## MTMR3 Phosphatidylinositol-3-phosphate phosphatase, Bos taurus

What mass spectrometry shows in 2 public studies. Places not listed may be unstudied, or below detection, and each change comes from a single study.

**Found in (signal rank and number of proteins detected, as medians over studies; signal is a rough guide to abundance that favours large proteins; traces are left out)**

  4-6 cell embryo; no. 340 of 1600 (1 study)
  oocytes; no. 310 of 840 (1 study)
  8-12 cell embryo; no. 1000 of 1600 (1 study)